**Polar metabolite changes in human SEM leukemia cells after 6 hours of tetrathiomolybdate**

SEM leukemia cells were exposed to the copper chelator ammonium tetrathiomolybdate (TTM) at 100 µM for 6 hours and compared with cells given DMSO vehicle for 2 hours. Copper is required for complex IV of the mitochondrial respiratory chain, so depriving cells of it can limit respiration and shift metabolism toward glycolysis.

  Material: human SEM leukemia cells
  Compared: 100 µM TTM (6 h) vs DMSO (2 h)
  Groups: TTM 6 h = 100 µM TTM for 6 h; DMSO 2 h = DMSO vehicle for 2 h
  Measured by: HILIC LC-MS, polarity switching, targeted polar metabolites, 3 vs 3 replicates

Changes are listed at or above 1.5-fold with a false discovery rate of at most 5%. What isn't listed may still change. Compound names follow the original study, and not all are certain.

Of 78 compounds tested, 11 were higher and 2 lower in “TTM 6 h” than in “DMSO 2 h”.

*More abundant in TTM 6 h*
metabolite	factor	replicates agreeing
Glucose 6-phosphate	4-fold	3/3
Phosphoenolpyruvic acid	3.2-fold	3/3
3-Phosphoglyceric acid	2.7-fold	3/3
Glycerophosphocholine	2.3-fold	3/3
Argininosuccinic acid	2-fold	3/3
Glutathione disulfide	1.9-fold	3/3
DHAP	1.8-fold	3/3
Cystathionine	1.6-fold	3/3
Isocitric acid	1.6-fold	3/3
2-Oxoglutaric acid	1.5-fold	3/3
Glycerol 3-phosphate	1.5-fold	3/3

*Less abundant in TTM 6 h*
molecule	factor	replicates agreeing
Sedoheptulose 7-phosphate	1.6-fold	3/3
Fructose 6-phosphate or Glucose 1-phosphate	1.6-fold	3/3

Several glycolytic intermediates rise, most strongly glucose 6-phosphate, phosphoenolpyruvate, 3-phosphoglycerate and DHAP, alongside glutathione disulfide and cystathionine. Sedoheptulose 7-phosphate and the hexose phosphate peak assigned to fructose 6-phosphate or glucose 1-phosphate are lower. The control was harvested after 2 hours rather than 6, so part of the difference may reflect time in culture.